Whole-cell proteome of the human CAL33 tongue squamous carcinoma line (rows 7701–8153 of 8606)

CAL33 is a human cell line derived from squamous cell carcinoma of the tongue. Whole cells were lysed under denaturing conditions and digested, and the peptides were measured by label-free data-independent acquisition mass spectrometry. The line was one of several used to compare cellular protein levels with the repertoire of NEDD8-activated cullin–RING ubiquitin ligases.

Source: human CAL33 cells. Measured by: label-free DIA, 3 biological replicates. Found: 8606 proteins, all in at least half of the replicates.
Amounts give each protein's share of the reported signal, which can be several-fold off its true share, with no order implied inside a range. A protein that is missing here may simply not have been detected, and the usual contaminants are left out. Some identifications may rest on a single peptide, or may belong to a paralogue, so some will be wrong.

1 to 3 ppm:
ABCD1 (ATP-binding cassette sub-family D member 1); ABITRAM (Protein Abitram); ACP3 (Prostatic acid phosphatase); ACVR1 (Activin receptor type-1); ADA2 (Adenosine deaminase 2); ADAMDEC1 (ADAM DEC1); ADAMTS1 (A disintegrin and metalloproteinase with thrombospondin motifs 1); ADAMTS4 (A disintegrin and metalloproteinase with thrombospondin motifs 4); ADCK5 (Uncharacterized aarF domain-containing protein kinase 5); ADH7 (All-trans-retinol dehydrogenase [NAD(+)] ADH7); AGTPBP1 (Cytosolic carboxypeptidase 1); AIG1 (Androgen-induced gene 1 protein); AKT3 (RAC-gamma serine/threonine-protein kinase); ALDH7A1 (Alpha-aminoadipic semialdehyde dehydrogenase); ALKBH2 (DNA oxidative demethylase ALKBH2); AMOT (Angiomotin); ANAPC11 (Anaphase-promoting complex subunit 11); ANGEL1 (Protein angel homolog 1); ANGEL2 (Protein angel homolog 2); ANKRD20A1 (Ankyrin repeat domain-containing protein 20A1); ANKRD49 (Ankyrin repeat domain-containing protein 49); AP4B1 (AP-4 complex subunit beta-1); AP4E1 (AP-4 complex subunit epsilon-1); APBA3 (Amyloid-beta A4 precursor protein-binding family A member 3); APBB2 (Amyloid beta precursor protein binding family B member 2); APEX2 (DNA-(apurinic or apyrimidinic site) endonuclease 2).
APPBP2 (Amyloid protein-binding protein 2); APPL2 (DCC-interacting protein 13-beta); ARHGAP15 (Rho GTPase-activating protein 15); ARHGEF6 (Rho guanine nucleotide exchange factor 6); ARID4A (AT-rich interactive domain-containing protein 4A); ARRB1 (Beta-arrestin-1); ARSA (Arylsulfatase A); ARV1 (Protein ARV1); ASH1L (Histone-lysine N-methyltransferase ASH1L); ATG101 (Autophagy-related protein 101); ATG14 (Beclin 1-associated autophagy-related key regulator); ATG4A (Cysteine protease ATG4A); ATP6V0C (V-type proton ATPase 16 kDa proteolipid subunit c); ATP8A1 (Phospholipid-transporting ATPase IA); B3GALNT2 (UDP-GalNAc:beta-1,3-N-acetylgalactosaminyltransferase 2); B4GALNT1 (Beta-1,4 N-acetylgalactosaminyltransferase 1); B4GALT3 (Beta-1,4-galactosyltransferase 3); BACH2 (Transcription regulator protein BACH2); BARD1 (BRCA1-associated RING domain protein 1); BBS4 (BBSome complex member BBS4); BCDIN3D (RNA 5'-monophosphate methyltransferase); BCOR (BCL-6 corepressor); BMPR1A (Bone morphogenetic protein receptor type-1A); BRPF3 (Bromodomain and PHD finger-containing protein 3); BTBD1 (BTB/POZ domain-containing protein 1); BTN2A1 (Butyrophilin subfamily 2 member A1).
C11orf52 (Uncharacterized protein C11orf52); C11orf97 (Uncharacterized protein C11orf97); C4A/C4B (Complement C4-A); C9orf72 (Guanine nucleotide exchange factor C9orf72); CADM4 (Cell adhesion molecule 4); CALCOCO1 (Calcium-binding and coiled-coil domain-containing protein 1); CAMKMT (Calmodulin-lysine N-methyltransferase); CARD10 (Caspase recruitment domain-containing protein 10); CASP10 (Caspase-10); CASTOR1 (Cytosolic arginine sensor for mTORC1 subunit 1); CBFA2T2 (Protein CBFA2T2); CBX2 (Chromobox protein homolog 2); CCDC174 (Coiled-coil domain-containing protein 174); CCDC28A (Coiled-coil domain-containing protein 28A); CCDC88A (Girdin); CCNE2 (G1/S-specific cyclin-E2); CCNL2 (Cyclin-L2); CCSER2 (Serine-rich coiled-coil domain-containing protein 2); CD274 (Programmed cell death 1 ligand 1); CD28 (T-cell-specific surface glycoprotein CD28); CD38 (ADP-ribosyl cyclase/cyclic ADP-ribose hydrolase 1); CD99L2 (CD99 antigen-like protein 2); CDT1 (DNA replication factor Cdt1); CEBPZOS (Protein CEBPZOS); CECR2 (Chromatin remodeling regulator CECR2); CENPM (Centromere protein M).
CENPO (Centromere protein O); CENPQ (Centromere protein Q); CEP72 (Centrosomal protein of 72 kDa); CHD6 (Chromodomain-helicase-DNA-binding protein 6); CHPF (Chondroitin sulfate synthase 2); CHST12 (Carbohydrate sulfotransferase 12); CLCN6 (H(+)/Cl(-) exchange transporter 6); CLK2 (Dual specificity protein kinase CLK2); CLMP (CXADR-like membrane protein); CLTCL1 (Clathrin heavy chain 2); CLUAP1 (Clusterin-associated protein 1); CNST (Consortin); COA5 (Cytochrome c oxidase assembly factor 5); COL14A1 (Collagen alpha-1(XIV) chain); COL5A1 (Collagen alpha-1(V) chain); CPE (Carboxypeptidase E); CSGALNACT2 (Chondroitin sulfate N-acetylgalactosaminyltransferase 2); CSPG4 (Chondroitin sulfate proteoglycan 4); CTBS (Di-N-acetylchitobiase); CYRIA (CYFIP-related Rac1 interactor A); DAPK1 (Death-associated protein kinase 1); DBF4 (Protein DBF4 homolog A); DCAF10 (DDB1- and CUL4-associated factor 10); DCP1B (mRNA-decapping enzyme 1B); DENND11 (DENN domain-containing protein 11); DENND1A (DENN domain-containing protein 1A).
DENND2B (DENN domain-containing protein 2B); DEPTOR (DEP domain-containing mTOR-interacting protein); DGKQ (Diacylglycerol kinase theta); DHRS13 (Dehydrogenase/reductase SDR family member 13); DHRSX (Polyprenol dehydrogenase); DIPK2A (Divergent protein kinase domain 2A); DLG3 (Disks large homolog 3); DMXL2 (DmX-like protein 2); DNMT3A (DNA (cytosine-5)-methyltransferase 3A); DNMT3B (DNA (cytosine-5)-methyltransferase 3B); DOCK1 (Dedicator of cytokinesis protein 1); DOCK11 (Dedicator of cytokinesis protein 11); DOLK (Dolichol kinase); DOP1A (Protein DOP1A); DPP8 (Dipeptidyl peptidase 8); DPYSL4 (Dihydropyrimidinase-related protein 4); DSE (Dermatan-sulfate epimerase); DTNB (Dystrobrevin beta); DTWD2 (tRNA-uridine aminocarboxypropyltransferase 2); DXO (Decapping and exoribonuclease protein); EEF1AKMT1 (EEF1A lysine methyltransferase 1); EFCAB2 (Dynein regulatory complex protein 8); EHD3 (EH domain-containing protein 3); EIF1B (Eukaryotic translation initiation factor 1b); EIF4E3 (Eukaryotic translation initiation factor 4E type 3); ELF3 (ETS-related transcription factor Elf-3).
EMC9 (ER membrane protein complex subunit 9); ENGASE (Cytosolic endo-beta-N-acetylglucosaminidase); ENTR1 (Endosome-associated-trafficking regulator 1); EPB41L4B (Band 4.1-like protein 4B); EPC1 (Enhancer of polycomb homolog 1); EPC2 (Enhancer of polycomb homolog 2); EPHA4 (Ephrin type-A receptor 4); ERCC8 (DNA excision repair protein ERCC-8); EXO1 (Exonuclease 1); EYA2 (Protein phosphatase EYA2); FADS1 (Acyl-CoA (8-3)-desaturase); FAM110A (Protein FAM110A); FAM117A (Protein FAM117A); FAM117B (Protein FAM117B); FAM161A (Protein FAM161A); FAM200C (Protein FAM200C); FAM204A (Protein FAM204A); FAM234B (Protein FAM234B); FBXL20 (F-box/LRR-repeat protein 20); FBXO46 (F-box only protein 46); FBXO5 (F-box only protein 5); FEM1A (Protein fem-1 homolog A); FERMT3 (Fermitin family homolog 3); FERRY3 (Ferry endosomal RAB5 effector complex subunit 3); FGF2 (Fibroblast growth factor 2); FHIP1B (FHF complex subunit HOOK-interacting protein 1B).
FIG4 (Polyphosphoinositide phosphatase); FN3K (Fructosamine-3-kinase); FOXO1 (Forkhead box protein O1); FOXRED2 (FAD-dependent oxidoreductase domain-containing protein 2); FRMD4A (FERM domain-containing protein 4A); FRMD6 (FERM domain-containing protein 6); FSTL1 (Follistatin-related protein 1); FSTL3 (Follistatin-related protein 3); FYB1 (FYN-binding protein 1); GAB1 (GRB2-associated-binding protein 1); GABARAPL1 (Gamma-aminobutyric acid receptor-associated protein-like 1); GALNT11 (Polypeptide N-acetylgalactosaminyltransferase 11); GBP2 (Guanylate-binding protein 2); GBP3 (Guanylate-binding protein 3); GGACT (Gamma-glutamylaminecyclotransferase); GGT7 (Glutathione hydrolase 7); GNA12 (Guanine nucleotide-binding protein subunit alpha-12); GPC6 (Glypican-6); GPN2 (GPN-loop GTPase 2); GPNMB (Transmembrane glycoprotein NMB); GPRIN1 (G protein-regulated inducer of neurite outgrowth 1); GRAMD1A (Protein Aster-A); GRHL1 (Grainyhead-like protein 1 homolog); GRK3 (G protein-coupled receptor kinase 3); GSTM1 (Glutathione S-transferase Mu 1); GSTM4 (Glutathione S-transferase Mu 4).
GTPBP2 (GTP-binding protein 2); HACD1 (Very-long-chain (3R)-3-hydroxyacyl-CoA dehydratase 1); HASPIN (Serine/threonine-protein kinase haspin); HBQ1 (Hemoglobin subunit theta-1); HECA (Headcase protein homolog); HENMT1 (Small RNA 2'-O-methyltransferase); HERPUD1 (Homocysteine-responsive endoplasmic reticulum-resident ubiquitin-like domain member 1 protein); HGF (Hepatocyte growth factor); HJURP (Holliday junction recognition protein); HLA-B (HLA class I histocompatibility antigen, B alpha chain); HSD17B11 (Estradiol 17-beta-dehydrogenase 11); HSPBAP1 (HSPB1-associated protein 1); ICAM2 (Intercellular adhesion molecule 2); ICE1 (Little elongation complex subunit 1); IFT57 (Intraflagellar transport protein 57 homolog); IFT70A (Intraflagellar transport protein 70A); ING4 (Inhibitor of growth protein 4); IQSEC1 (IQ motif and SEC7 domain-containing protein 1); ISG20 (Interferon-stimulated gene 20 kDa protein); ITGB2 (Integrin beta); JARID2 (Protein Jumonji); KAT5 (Histone acetyltransferase KAT5); KATNBL1 (KATNB1-like protein 1); KCNAB2 (Voltage-gated potassium channel subunit beta-2); KDM2B (Lysine-specific demethylase 2B); KIAA1549 (UPF0606 protein KIAA1549).
KLF13 (Krueppel-like factor 13); KLHL11 (Kelch-like protein 11); KLHL21 (Kelch-like protein 21); KMT2B (Histone-lysine N-methyltransferase 2B); KPTN (KICSTOR complex protein kaptin); KSR1 (Kinase suppressor of Ras 1); LARP6 (La-related protein 6); LCOR (Ligand-dependent corepressor); LENG9 (Leukocyte receptor cluster member 9); LEPROT (Leptin receptor gene-related protein); LIMD2 (LIM domain-containing protein 2); LMTK2 (Serine/threonine-protein kinase LMTK2); LOXL2 (Lysyl oxidase homolog 2); LRRC8B (Volume-regulated anion channel subunit LRRC8B); LTBR (Tumor necrosis factor receptor superfamily member 3); LYST (Lysosomal-trafficking regulator); MAD2L2 (Mitotic spindle assembly checkpoint protein MAD2B); MANBA (Beta-mannosidase); MAP3K1 (Mitogen-activated protein kinase kinase kinase 1); MAP9 (Microtubule-associated protein 9); MAPK12 (Mitogen-activated protein kinase 12); MAPK7 (Mitogen-activated protein kinase 7); MAPKAP1 (Target of rapamycin complex 2 subunit MAPKAP1); MARK4 (MAP/microtubule affinity-regulating kinase 4); MATN2 (Matrilin-2); MBLAC2 (Acyl-coenzyme A thioesterase MBLAC2).
MBTPS2 (Membrane-bound transcription factor site-2 protease); MCEE (Methylmalonyl-CoA epimerase, mitochondrial); MECOM (Histone-lysine N-methyltransferase MECOM); MEF2A (Myocyte-specific enhancer factor 2A); MEST (Mesoderm-specific transcript homolog protein); MEX3A (RNA-binding protein MEX3A); MGAT4A (Alpha-1,3-mannosyl-glycoprotein 4-beta-N-acetylglucosaminyltransferase A); MICAL1 ([F-actin]-monooxygenase MICAL1); MIER2 (Mesoderm induction early response protein 2); MINDY4 (Probable ubiquitin carboxyl-terminal hydrolase MINDY-4); MLLT10 (Protein AF-10); MLLT3 (Protein AF-9); MMP1 (Interstitial collagenase); MNX1 (Motor neuron and pancreas homeobox protein 1); MROH6 (Maestro heat-like repeat-containing protein family member 6); MSANTD2 (Myb/SANT-like DNA-binding domain-containing protein 2); MTARC1 (Mitochondrial amidoxime-reducing component 1); MTNAP1 (Mitochondrial nucleoid-associated protein 1); MTRF1 (Peptide chain release factor 1, mitochondrial); MYB (Transcriptional activator Myb); NACAD (NAC-alpha domain-containing protein 1); NECTIN3 (Nectin-3); NEK3 (Serine/threonine-protein kinase Nek3); NET1 (Neuroepithelial cell-transforming gene 1 protein); NEU3 (Sialidase-3); NFKBIE (NF-kappa-B inhibitor epsilon).
NGFR (Tumor necrosis factor receptor superfamily member 16); NHLRC3 (NHL repeat-containing protein 3); NKAPD1 (Uncharacterized protein NKAPD1); NMB (Neuromedin-B); NPHP4 (Nephrocystin-4); NPRL3 (GATOR1 complex protein NPRL3); NSUN3 (tRNA (cytosine(34)-C(5))-methyltransferase, mitochondrial); ODAD1 (Outer dynein arm-docking complex subunit 1); OPHN1 (Oligophrenin-1); OSCP1 (Protein OSCP1); P3H3 (Prolyl 3-hydroxylase 3); PARP12 (Protein mono-ADP-ribosyltransferase PARP12); PASK (PAS domain-containing serine/threonine-protein kinase); PCGF3 (Polycomb group RING finger protein 3); PDE3B (cGMP-inhibited 3',5'-cyclic phosphodiesterase 3B); PDK3 ([Pyruvate dehydrogenase (acetyl-transferring)] kinase isozyme 3, mitochondrial); PDPN (Podoplanin); PEX12 (Peroxisome assembly protein 12); PEX16 (Peroxisomal membrane protein PEX16); PHAF1 (Phagosome assembly factor 1); PHF20L1 (PHD finger protein 20-like protein 1); PHLPP2 (PH domain leucine-rich repeat-containing protein phosphatase 2); PHTF2 (Protein PHTF2); PIK3AP1 (Phosphoinositide 3-kinase adapter protein 1); PIK3R3 (Phosphatidylinositol 3-kinase regulatory subunit gamma); PIM2 (Serine/threonine-protein kinase pim-2).
PLA2G4B (Cytosolic phospholipase A2 beta); PLCL2 (Inactive phospholipase C-like protein 2); PLEKHG2 (Pleckstrin homology domain-containing family G member 2); PLEKHJ1 (Pleckstrin homology domain-containing family J member 1); PMS1 (PMS1 protein homolog 1); PMS2 (Mismatch repair endonuclease PMS2); POMT2 (Protein O-mannosyl-transferase 2); PPP3CB (Serine/threonine-protein phosphatase 2B catalytic subunit beta isoform); PRDM15 (PR domain zinc finger protein 15); PREX1 (Phosphatidylinositol 3,4,5-trisphosphate-dependent Rac exchanger 1 protein); PRKCB (Protein kinase C beta type); PRKD3 (Serine/threonine-protein kinase D3); PRR11 (Proline-rich protein 11); PSEN2 (Presenilin-2); PTBP2 (Polypyrimidine tract-binding protein 2); PTPN7 (Tyrosine-protein phosphatase non-receptor type 7); PTPRC (Receptor-type tyrosine-protein phosphatase C); RAB11FIP4 (Rab11 family-interacting protein 4); RAB33B (Ras-related protein Rab-33B); RAB3IL1 (Guanine nucleotide exchange factor for Rab-3A); RAB3IP (Rab-3A-interacting protein); RALGAPA2 (Ral GTPase-activating protein subunit alpha-2); RAP1GAP (Rap1 GTPase-activating protein 1); RASGRP2 (RAS guanyl-releasing protein 2); RASSF8 (Ras association domain-containing protein 8); RBAK (RB-associated KRAB zinc finger protein).
RCAN1 (Calcipressin-1); RCSD1 (CapZ-interacting protein); RERE (Arginine-glutamic acid dipeptide repeats protein); REST (RE1-silencing transcription factor); RETREG1 (Reticulophagy regulator 1); RFLNB (Refilin-B); RFX5 (DNA-binding protein RFX5); RFXANK (DNA-binding protein RFXANK); RGS14 (Regulator of G-protein signaling 14); RGS20 (Regulator of G-protein signaling 20); RILP (Rab-interacting lysosomal protein); RIPOR1 (Rho family-interacting cell polarization regulator 1); RMDN2 (Regulator of microtubule dynamics protein 2); RNF121 (E3 ubiquitin ligase RNF121); RNFT1 (E3 ubiquitin-protein ligase RNFT1); RSPRY1 (RING finger and SPRY domain-containing protein 1); RTTN (Rotatin); RUBCN (Run domain Beclin-1-interacting and cysteine-rich domain-containing protein); SACS (Sacsin); SAMD9L (Sterile alpha motif domain-containing protein 9-like); SEMA3A (Semaphorin-3A); SENP8 (Sentrin-specific protease 8); SFXN2 (Sideroflexin-2); SGMS1 (Phosphatidylcholine:ceramide cholinephosphotransferase 1); SLC11A2 (Natural resistance-associated macrophage protein 2); SLC18B1 (MFS-type transporter SLC18B1).
SLC26A6 (Solute carrier family 26 member 6); SLC35D2 (Nucleotide sugar transporter SLC35D2); SLC37A1 (Glucose-6-phosphate exchanger SLC37A1); SLC37A3 (Sugar phosphate exchanger 3); SLC6A6 (Sodium- and chloride-dependent taurine transporter); SLC7A2 (Cationic amino acid transporter 2); SLC7A6 (Y+L amino acid transporter 2); SLITRK5 (SLIT and NTRK-like protein 5); SMDT1 (Essential MCU regulator, mitochondrial); SMOX (Spermine oxidase); SMYD3 (Histone-lysine N-methyltransferase SMYD3); SNAPC2 (snRNA-activating protein complex subunit 2); SNX19 (Sorting nexin-19); SPG11 (Spatacsin); SPOP (Speckle-type POZ protein); SPRYD3 (SPRY domain-containing protein 3); SRSF8 (Serine/arginine-rich splicing factor 8); ST3GAL1 (CMP-N-acetylneuraminate-beta-galactosamide-alpha-2,3-sialyltransferase 1); STAMBPL1 (AMSH-like protease); STARD10 (START domain-containing protein 10); STARD3 (StAR-related lipid transfer protein 3); STARD4 (StAR-related lipid transfer protein 4); STC2 (Stanniocalcin-2); STK17B (Serine/threonine-protein kinase 17B); STK32C (Serine/threonine-protein kinase 32C); STOML1 (Stomatin-like protein 1).
STX2 (Syntaxin-2); SULT1A1 (Sulfotransferase 1A1); SULT2B1 (Sulfotransferase 2B1); SUPT20H (Transcription factor SPT20 homolog); TADA2A (Transcriptional adapter 2-alpha); TAF1C (TATA box-binding protein-associated factor RNA polymerase I subunit C); TAF9B (Transcription initiation factor TFIID subunit 9B); TARS3 (Threonine--tRNA ligase 2, cytoplasmic); TBC1D22B (TBC1 domain family member 22B); TBC1D31 (TBC1 domain family member 31); TBX3 (T-box transcription factor TBX3); TCEAL5/TCEAL6/TCEAL3 (Transcription elongation factor A protein-like 5); TCF4 (Transcription factor 4); TCF7 (Transcription factor 7); TCHP (Trichoplein keratin filament-binding protein); TENT2 (Poly(A) RNA polymerase GLD2); TGM2 (Protein-glutamine gamma-glutamyltransferase 2); THBD (Thrombomodulin); THBS2 (Thrombospondin-2); THEM4 (Acyl-coenzyme A thioesterase THEM4); THEMIS2 (Protein THEMIS2); TIAM1 (Rho guanine nucleotide exchange factor TIAM1); TICAM1 (TIR domain-containing adapter molecule 1); TM7SF2 (Delta(14)-sterol reductase TM7SF2); TMCO3 (Transmembrane and coiled-coil domain-containing protein 3); TMCO6 (Transmembrane and coiled-coil domain-containing protein 6).
TMEM119 (Transmembrane protein 119); TMEM147 (BOS complex subunit TMEM147); TMEM175 (Endosomal/lysosomal proton channel TMEM175); TMEM208 (Transmembrane protein 208); TMEM30B (Cell cycle control protein 50B); TMEM50A (Transmembrane protein 50A); TMEM9B (Transmembrane protein 9B); TMPRSS4 (Transmembrane protease serine 4); TP63 (Tumor protein 63); TRAF3IP3 (TRAF3-interacting JNK-activating modulator); TRIB3 (Tribbles homolog 3); TRIM3 (Tripartite motif-containing protein 3); TSPAN6 (Tetraspanin-6); TTC12 (Tetratricopeptide repeat protein 12); TTC14 (Tetratricopeptide repeat protein 14); TTC33 (Tetratricopeptide repeat protein 33); TTC7A (Tetratricopeptide repeat protein 7A); TTC8 (Tetratricopeptide repeat protein 8); TXNL4B (Thioredoxin-like protein 4B); UBASH3A (Ubiquitin-associated and SH3 domain-containing protein A); UBE3B (Ubiquitin-protein ligase E3B); UBN2 (Ubinuclein-2); UNC5B (Netrin receptor UNC5B); UNC5C (Netrin receptor UNC5C); UPF3A (Regulator of nonsense transcripts 3A); USP38 (Ubiquitin carboxyl-terminal hydrolase 38).
USP46 (Ubiquitin carboxyl-terminal hydrolase 46); VAMP5 (Vesicle-associated membrane protein 5); VAT1L (Synaptic vesicle membrane protein VAT-1 homolog-like); VIP (VIP peptides); VPS26C (Vacuolar protein sorting-associated protein 26C); WASF1 (Actin-binding protein WASF1); WDFY2 (WD repeat and FYVE domain-containing protein 2); WDFY3 (WD repeat and FYVE domain-containing protein 3); WDR20 (WD repeat-containing protein 20); WDR35 (WD repeat-containing protein 35); WDR45 (WD repeat domain phosphoinositide-interacting protein 4); WDTC1 (WD and tetratricopeptide repeats protein 1); ZBTB14 (Zinc finger and BTB domain-containing protein 14); ZBTB2 (Zinc finger and BTB domain-containing protein 2); ZBTB24 (Zinc finger and BTB domain-containing protein 24); ZBTB48 (Zinc finger and BTB domain-containing protein 48); ZCCHC4 (rRNA N(6)-adenosine-methyltransferase ZCCHC4); ZDHHC17 (Palmitoyltransferase ZDHHC17); ZFHX4 (Zinc finger homeobox protein 4); ZFPM1 (Zinc finger protein ZFPM1); ZFYVE9 (Zinc finger FYVE domain-containing protein 9); ZIC2 (Zinc finger protein ZIC 2); ZKSCAN8 (Zinc finger protein with KRAB and SCAN domains 8); ZMYM1 (Zinc finger MYM-type protein 1); ZNF131 (Zinc finger protein 131); ZNF189 (Zinc finger protein 189).
ZNF22 (Zinc finger protein 22); ZNF280D (Zinc finger protein 280D); ZNF292 (Zinc finger protein 292); ZNF32 (Zinc finger protein 32); ZNF445 (Zinc finger protein 445); ZNF503 (Zinc finger protein 503); ZNF618 (Zinc finger protein 618); ZNF689 (Zinc finger protein 689); ZNF696 (Zinc finger protein 696); ZSWIM6 (Zinc finger SWIM domain-containing protein 6); ZUP1 (Zinc finger-containing ubiquitin peptidase 1).